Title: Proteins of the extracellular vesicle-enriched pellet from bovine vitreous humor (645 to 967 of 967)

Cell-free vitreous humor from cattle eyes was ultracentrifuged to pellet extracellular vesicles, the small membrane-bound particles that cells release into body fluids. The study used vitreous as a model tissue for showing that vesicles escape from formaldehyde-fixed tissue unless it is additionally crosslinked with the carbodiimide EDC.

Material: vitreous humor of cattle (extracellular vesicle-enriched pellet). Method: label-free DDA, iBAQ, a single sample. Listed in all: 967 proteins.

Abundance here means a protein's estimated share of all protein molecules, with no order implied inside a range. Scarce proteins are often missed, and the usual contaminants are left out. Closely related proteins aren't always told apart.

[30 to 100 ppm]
Gene,Accession,Name
AAK1,F1MH24,AP2-associated protein kinase 1
ACLY,Q32PF2,ATP-citrate synthase
ACSS2,A7YWF1,ACSS2 protein
ACTR1B,A4IFE3,Beta-centractin
ADK,F1N468,Uncharacterized protein
AKR7A2,F1MZC0,Uncharacterized protein
AKT1,Q01314,RAC-alpha serine/threonine-protein kinase
ANKMY2,Q0VCS9,Ankyrin repeat and MYND domain-containing protein 2
AP2B1,P63009,AP-2 complex subunit beta
AP3D1,Q865S1,AP-3 complex subunit delta-1
ARL6,Q0IIM2,ADP-ribosylation factor-like protein 6
ASL,Q3SZJ0,Argininosuccinate lyase
ATCAY,A2VE75,ATCAY protein
ATP5F1A,P19483,"ATP synthase F(1) complex subunit alpha, mitochondrial"
ATP6V1D,P39942,V-type proton ATPase subunit D
AVL9,F1N025,Uncharacterized protein
B3GNT2,A7YY64,Uncharacterized protein
BIN1,E1BNG8,Uncharacterized protein
BPGM,Q3T014,Bisphosphoglycerate mutase
C18H19orf12,Q08DM5,Protein C19orf12 homolog
C1QB,Q2KIV9,Complement C1q subcomponent subunit B
CDH2,P19534,Cadherin-2
CERS4,Q5E9R6,Ceramide synthase 4
CFL2,Q148F1,Cofilin-2
CLASP2,E1BQ15,Uncharacterized protein
CLGN,Q3SYT6,Calmegin
CNN3,Q32L92,Calponin-3
COL5A3,F1MJQ6,Uncharacterized protein
COPS5,F1MBP8,Uncharacterized protein
CSRP1,Q3MHY1,Cysteine and glycine-rich protein 1
CTBP1,F1MYP4,Uncharacterized protein
CUL1,F1MYD0,Uncharacterized protein
DDX3X,G5E631,Uncharacterized protein
DNM2,A6H7I5,Dynamin-2
DPYSL4,F1MYK4,Uncharacterized protein
DRG2,Q58D56,Developmentally-regulated GTP-binding protein 2
EEF1B,Q5E983,Elongation factor 1-beta
EIF2S1,P68102,Eukaryotic translation initiation factor 2 subunit 1
EIF2S3,Q2KHU8,Eukaryotic translation initiation factor 2 subunit 3
EIF3M,Q3T148,Eukaryotic translation initiation factor 3 subunit M
EIF4E,Q9N0T5,Eukaryotic translation initiation factor 4E
EIF5B,F1N6Y7,Uncharacterized protein
ELAVL4,A2VDK5,"ELAV (Embryonic lethal, abnormal vision, Drosophila)-like 4 (Hu antigen D)"
EPB41L3,E1B7S3,Uncharacterized protein
EPN1,F1N579,Uncharacterized protein
FBP1,Q3SZB7,"Fructose-1,6-bisphosphatase 1"
FDPS,Q8WMY2,Farnesyl pyrophosphate synthase
FGF1,P03968,Fibroblast growth factor 1
FTO,A5D798,FTO protein
G6PD,F1MMK2,Glucose-6-phosphate 1-dehydrogenase
GALNT1,Q07537,Polypeptide N-acetylgalactosaminyltransferase 1
GBE1,F1MZP0,Uncharacterized protein
GFAP,Q28115,Glial fibrillary acidic protein
GMFB,P60984,Glia maturation factor beta
GNA11/GNA14,P38409,Guanine nucleotide-binding protein subunit alpha-11
GNB5,A5PJS1,GNB5 protein
GNL1,F1MWB9,Uncharacterized protein
GSPT1,F6Q087,G1 to S phase transition 1
HEXA,Q0V8R6,Beta-hexosaminidase subunit alpha
HGS,Q0V8S0,Hepatocyte growth factor-regulated tyrosine kinase substrate
HMBS,Q2KIN5,Porphobilinogen deaminase
HNRNPA0,F6RSR1,Uncharacterized protein
HNRNPL,E1BIB4,Uncharacterized protein
HNRNPU,F1MFT4,Uncharacterized protein
IDS,F1N2D5,Uncharacterized protein
ILF3,F1MMA0,Uncharacterized protein
INPP4A,E1B820,Uncharacterized protein
IPO9,G5E567,Uncharacterized protein
ITIH5,A2VE29,Inter-alpha-trypsin inhibitor heavy chain H5
ITPA,Q2KIC5,Inosine triphosphate pyrophosphatase
ITPK1,P0C0T1,Inositol-tetrakisphosphate 1-kinase
KIF21A,F1MJ53,Uncharacterized protein
KPNA6/KPNA1,Q0V7M0,Importin subunit alpha-7
LCN2,E1B6Z6,Uncharacterized protein
LINGO1,F1MBT2,Uncharacterized protein
LOC785379,G3X759,MOGAT2 protein
LRRC24,A4IFI5,LRRC24 protein
MAP1B,F1N1S2,Uncharacterized protein
MAP4,P36225,Microtubule-associated protein 4
MAPK10,A4FV00,MAPK10 protein
MGEA5,E1BQ16,Protein O-GlcNAcase
MYH9,F1MQ37,Uncharacterized protein
NAA50,Q0IIJ0,N-alpha-acetyltransferase 50
NAMPT,F1MJ80,Uncharacterized protein
NCKAP1,F1MPZ9,Uncharacterized protein
NLGN2,F1N104,Uncharacterized protein
NPLOC4,F1N7U2,Uncharacterized protein
NPNT,E1BBK6,Uncharacterized protein
OARD1,Q1LZ74,ADP-ribose glycohydrolase OARD1
PAK2,G3MZE2,Uncharacterized protein
PBXIP1,A6QLY7,Pre-B-cell leukemia transcription factor-interacting protein 1
PCYT2,Q5EA75,Ethanolamine-phosphate cytidylyltransferase
PDXP,Q3ZBF9,Chronophin
PGP,Q2T9S4,Glycerol-3-phosphate phosphatase
PIP4K2A,F1MHR4,Uncharacterized protein
PLXNB2,G3X755,Uncharacterized protein
PPP3CA,P48452,Protein phosphatase 3 catalytic subunit alpha
PRCP,Q2TA14,Lysosomal Pro-X carboxypeptidase
PRKACA,P00517,cAMP-dependent protein kinase catalytic subunit alpha
PRKCA,P04409,Protein kinase C alpha type
PRUNE1,Q5E9Y6,Exopolyphosphatase PRUNE1
PSMB1,Q2TBX6,Proteasome subunit beta type-1
PSMC1,A4FUZ3,"Proteasome (Prosome, macropain) 26S subunit, ATPase, 1"
RAB35,F1MSJ9,Uncharacterized protein
RAB4A,Q2TBH7,Ras-related protein Rab-4A
RAB5C,Q58DS9,Ras-related protein Rab-5C
RAP1A/RAP1B,P62833,Ras-related protein Rap-1A
RGS6,F1MM21,Uncharacterized protein
RHEB,Q56JV3,GTP-binding protein Rheb
RHPN2,A4FUC9,Rhophilin-2
RPE65,Q28175,Retinoid isomerohydrolase
RPL7A,Q2TBQ5,Large ribosomal subunit protein eL8
RPS6KA6,A4IFF4,Uncharacterized protein
S100A14,Q3MHP3,Protein S100-A14
SAT2,Q7PCJ8,Thialysine N-epsilon-acetyltransferase
SCPEP1,Q2NKZ9,Serine carboxypeptidase 1
SEC14L2,P58875,SEC14-like protein 2
SELENOF,A8YXY3,Selenoprotein F
SEPHS1,Q0VC82,"Selenide, water dikinase 1"
SEPTIN2,Q2NKY7,Septin-2
SEPTIN5,Q0VC68,Septin-5
SERPINB1,Q1JPB0,Leukocyte elastase inhibitor
SH3BGRL2,A4IFC4,SH3 domain-binding glutamic acid-rich-like protein 2
SNCA,Q3T0G8,Alpha-synuclein
SNX27,A5PKA5,Sorting nexin-27
SNX5,Q3ZBM5,Sorting nexin-5
SNX6,F1MHJ5,Uncharacterized protein
SORCS1,F1MNN5,Uncharacterized protein
SSB,P10881,Lupus La protein homolog
SSRP1,F6QYV9,Uncharacterized protein
STAT5B/STAT5A,Q9TUM3,Signal transducer and activator of transcription 5B
STK39,Q32LA8,"Serine threonine kinase 39 (STE20/SPS1 homolog, yeast)"
SULT1A1,P50227,Sulfotransferase 1A1
TARDBP,Q2KJ45,TAR DNA binding protein
TBC1D24,Q29RJ2,TBC1 domain family member 24
TBCE,Q32KS0,Tubulin-specific chaperone E
TCP1,Q32L40,T-complex protein 1 subunit alpha
TGFB2,P21214,Transforming growth factor beta-2 proprotein
TGFBR3,E1B9H5,Uncharacterized protein
TIMP3,P79121,Metalloproteinase inhibitor 3
TLN2,F1MQI1,Uncharacterized protein
TP53RK,A5PK80,TP53RK protein
TRAPPC3,F1N5V9,Uncharacterized protein
TRIM2,A4IF63,Tripartite motif-containing protein 2
TUBA8,Q2HJB8,Tubulin alpha-8 chain
TWF2,A2VDX0,TWF2 protein
UBA6,F1ME38,Uncharacterized protein
UBE2Z,F1N1X8,Uncharacterized protein
UBLCP1,Q2KJD7,Ubiquitin-like domain-containing CTD phosphatase 1
UBXN6,Q2KIJ6,UBX domain-containing protein 6
VARS,E1BLV6,Valine--tRNA ligase
VDAC2,P68002,Non-selective voltage-gated ion channel VDAC2

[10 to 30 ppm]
Gene name,Protein id,Description
ABR,A6QNS3,Active breakpoint cluster region-related protein
ADIPOQ,Q3Y5Z3,Adiponectin
AEBP1,F1N1C7,Uncharacterized protein
AHCYL2,A6QLP2,Adenosylhomocysteinase 3
AP1G1,F1MF68,Uncharacterized protein
AP2M1,Q3ZC13,AP-2 complex subunit mu
BFSP2,Q28177,Phakinin
BRSK2,F1MVZ2,Uncharacterized protein
C5,F1MY85,Complement C5a anaphylatoxin
CAP2,F1N715,Adenylyl cyclase-associated protein
CAPN2,Q27971,Calpain-2 catalytic subunit
CBS,F1MEW4,Uncharacterized protein
CILP,E1BIR5,Uncharacterized protein
CORO1A,Q92176,Coronin-1A
CORO1B,H7BWW0,Coronin
CSDE1,F1MS94,Uncharacterized protein
CUL2,Q08DE9,CUL2 protein
CYFIP2,F1MX60,Uncharacterized protein
DCN,P21793,Decorin
DNAJA2,Q2HJ94,DnaJ homolog subfamily A member 2
DNAJC6,Q27974,Auxilin
DSC2,P33545,Desmocollin-2
EIF4A3,Q2NL22,Eukaryotic initiation factor 4A-III
EIF4G1,F1MX04,Uncharacterized protein
ERP44,Q3T0L2,Endoplasmic reticulum resident protein 44
FANCB,G3X787,Uncharacterized protein
FLT1,F1MDD9,Uncharacterized protein
FSD1,Q05B84,Fibronectin type III and SPRY domain-containing protein 1
GAD2,F1N6X2,Uncharacterized protein
GALNTL4,Q0IIK7,UDP-N-acetyl-alpha-D-galactosamine:polypeptide N-acetylgalactosaminyltransferase-like 4
GANAB,F1N6Y1,Uncharacterized protein
GDF11,F1MXM6,Uncharacterized protein
GLMN,E1BA27,Uncharacterized protein
GPX1,P00435,Glutathione peroxidase 1
HNRNPA2B1,Q2HJ60,Heterogeneous nuclear ribonucleoproteins A2/B1
HNRNPLL,F1N7G0,Uncharacterized protein
HNRNPM,F1MY44,Uncharacterized protein
HSPA4,E1BBY7,Uncharacterized protein
HSPA5,Q0VCX2,Endoplasmic reticulum chaperone BiP
IFIT5,Q17QZ9,Interferon-induced protein with tetratricopeptide repeats 5
IRGQ,E1BFZ0,Uncharacterized protein
IST1,Q3ZBV1,IST1 homolog
ITGB2,P32592,Integrin beta-2
KIAA1468,E1BM42,"RAB11 binding and LisH domain, coiled-coil and HEAT repeat containing"
KIF1A,F1MLY0,Uncharacterized protein
KIF3A,E1BKE3,Uncharacterized protein
KIF5B,F1N1G7,Uncharacterized protein
KIFAP3,Q3MHI2,Kinesin-associated protein 3
KLC4,Q2HJJ0,Kinesin light chain 4
LAMP1,Q05204,Lysosome-associated membrane glycoprotein 1
LANCL2,A6QPG6,LANCL2 protein
LZTFL1,Q3ZBL4,Leucine zipper transcription factor-like protein 1
MAN1A1,E1BNG2,Uncharacterized protein
MAN1C1,E1B7B0,Uncharacterized protein
MANBA,Q29444,Beta-mannosidase
MAT2A,A7E3T7,S-adenosylmethionine synthase
MDH2,Q32LG3,"Malate dehydrogenase, mitochondrial"
MPST,Q3MHG3,Sulfurtransferase
MYH14,F1MM57,Uncharacterized protein
NAA15,F1N4V5,Uncharacterized protein
NAPA,P81125,Alpha-soluble NSF attachment protein
NAXD,E1BNQ4,ATP-dependent (S)-NAD(P)H-hydrate dehydratase
NMRAL1,Q0VCN1,NmrA-like family domain-containing protein 1
NOVA1,F1MBI6,Uncharacterized protein
NUDT4,A2VDV0,Uncharacterized protein
OCRL,F1MBY5,Uncharacterized protein
OLFML2B,A6QLD2,Olfactomedin-like protein 2B
OSBP,E1BPW1,Oxysterol-binding protein
OXSR1,F1MYV9,Uncharacterized protein
PA2G4,Q3ZBH5,"Proliferation-associated 2G4, 38kDa"
PACS1,E1BG62,Uncharacterized protein
PACSIN2,Q1RMR9,Protein kinase C and casein kinase substrate in neurons 2
PANK4,F1MLD0,Uncharacterized protein
PFDN5,Q8HYI9,Prefoldin subunit 5
PLAA,A7Z055,PLAA protein
PLCB1,P10894,"1-phosphatidylinositol 4,5-bisphosphate phosphodiesterase beta-1"
PLS3,A7E3Q8,Plastin-3
POMGNT1,Q5EAB6,"Protein O-linked-mannose beta-1,2-N-acetylglucosaminyltransferase 1"
PPP3CB,F1N6B7,Serine/threonine-protein phosphatase
PRKAR1A,P00514,cAMP-dependent protein kinase type I-alpha regulatory subunit
PSMA1,Q3T0X5,Proteasome subunit alpha type-1
PSMA4,Q3ZCK9,Proteasome subunit alpha type-4
PSMC3,F1MWE0,Uncharacterized protein
PSMC4,Q3T030,26S proteasome regulatory subunit 6B
PSMC5,P62194,26S proteasome regulatory subunit 8
PSMD11,Q2KI42,26S proteasome non-ATPase regulatory subunit 11
PSMD12,Q2KJ25,26S proteasome non-ATPase regulatory subunit 12
PSMD13,Q5E964,26S proteasome non-ATPase regulatory subunit 13
PSME3,E1BM26,Uncharacterized protein
PYGM,P79334,"Glycogen phosphorylase, muscle form"
RAB4B,F1MCK4,Ras-related protein Rab-4
RFK,Q3SZP4,RFK protein
RPL3,P39872,Large ribosomal subunit protein uL3
RPS18,Q3T0R1,Small ribosomal subunit protein uS13
SCGN,A5PJN0,Secretagogin
SCLY,A2VDS1,Selenocysteine lyase
SEC23A,A2VDL8,Protein transport protein Sec23A
SEMA3F,F1MGN0,Uncharacterized protein
SLC25A3,P12234,Solute carrier family 25 member 3
TBCC,Q3SZE9,Tubulin-specific chaperone C
THUMPD1,Q24K03,THUMP domain-containing protein 1
TNPO1,Q3SYU7,Transportin-1
TNPO3,A5D7C4,TNPO3 protein
TPP1,Q0V8B6,Tripeptidyl-peptidase 1
TRIM23,F2Z4H6,Uncharacterized protein
TSG101,A3KN51,TSG101 protein
UBE2O,F1N3I3,Uncharacterized protein
UBE2Q1,E1BIE5,Uncharacterized protein
UNC45A,A5PKJ5,UNC45A protein
VAPB/VAPA,A2VDZ9,Vesicle-associated membrane protein-associated protein B
VBP1,Q2TBX2,Prefoldin subunit 3
VCL,F1N789,Uncharacterized protein
VPS29,Q3T0M0,Vacuolar protein sorting-associated protein 29
VPS36,A5PK00,Vacuolar protein-sorting-associated protein 36
XPO7,A1A4I8,Uncharacterized protein
XPOT,E1B8Q8,Uncharacterized protein

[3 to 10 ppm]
Gene,Protein id,Protein name
ACOT11,A6QR52,Uncharacterized protein
ACTN4/ACTN1,A5D7D1,Alpha-actinin-4
ADAM15,E1BBU4,Uncharacterized protein
AP2A1,E1BMW2,AP-2 complex subunit alpha
C10H14ORF166,Q3T0S7,Chromosome 14 open reading frame 166 ortholog
CAPNS1,P13135,Calpain small subunit 1
CHN1,A7Z037,CHN1 protein
CLSTN2,F1MZX3,Uncharacterized protein
COL5A2,F1N2Y2,Uncharacterized protein
COL6A3,E1BB91,Uncharacterized protein
CPD,E1BLR9,Uncharacterized protein
DCTN1,F1MIC9,Uncharacterized protein
DDX19A,Q3ZBV2,ATP-dependent RNA helicase DDX19A
DNAJA1,Q5E954,DnaJ homolog subfamily A member 1
DTNA,E1BMA8,Dystrobrevin
EIF4G3,G3N2H3,Uncharacterized protein
EPB41L1,F1N611,Uncharacterized protein
FAM69C,F1MG74,Divergent protein kinase domain 1C
GAD1,Q0VCA1,Glutamate decarboxylase 1
HRMT1L2,Q5E949,HMT1 hnRNP methyltransferase-like 2 isoform 3
HUWE1,E1BNY9,Uncharacterized protein
IGFALS,F1MJZ4,Uncharacterized protein
IL6ST,E1BD36,Uncharacterized protein
KCTD12,G3N3D4,Uncharacterized protein
KHSRP,F1MHR6,Uncharacterized protein
KIAA1199,E1BKX1,hyaluronoglucosaminidase
LASP1,Q3B7M5,LIM and SH3 domain protein 1
LRP1,E1BGJ0,Uncharacterized protein
LTBP1,F1MJM5,Uncharacterized protein
LTBP3,E1BL59,Uncharacterized protein
MAN2A2,E1BGJ4,Uncharacterized protein
MAP6,E1B919,Uncharacterized protein
NHLRC2,A4IF69,NHL repeat-containing protein 2
OSBPL1A,E1BLV1,Oxysterol-binding protein
P4HB,P05307,Protein disulfide-isomerase
PADI2,F1N048,Uncharacterized protein
PAPSS1,Q3T0J0,3-phosphoadenosine 5-phosphosulfate synthase 1
PRKCD,E1BMG4,Protein kinase C delta type
PRKCE,F1MDC9,Protein kinase C epsilon type
PTPN23,E1BIU7,Uncharacterized protein
QNG1,Q1JP73,Queuosine 5'-phosphate N-glycosylase/hydrolase
RNMT,F1MHQ5,mRNA cap guanine-N7 methyltransferase
SEMA6B,E1BIT8,Uncharacterized protein
SERPINA6,E1BF81,Corticosteroid-binding globulin
TFRC,E1BIG6,Uncharacterized protein
TRANK1,G3MYJ1,Uncharacterized protein
USP47,F1N1Z2,Ubiquitin carboxyl-terminal hydrolase
VPS4B,Q0VD48,Vacuolar protein sorting-associated protein 4B

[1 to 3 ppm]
Gene name,Accession,Name
AGL,F1MHT1,Uncharacterized protein
CFDP2,O02751,Craniofacial development protein 2
PLOD1,O77588,"Procollagen-lysine,2-oxoglutarate 5-dioxygenase 1"
SORT1,E1BKZ9,Uncharacterized protein
USP8,Q0IIM6,Ubiquitin carboxyl-terminal hydrolase
USP9X,G5E630,Ubiquitin carboxyl-terminal hydrolase

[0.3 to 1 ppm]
Gene name,Protein id,Protein name
SPTAN1,E1BFB0,Uncharacterized protein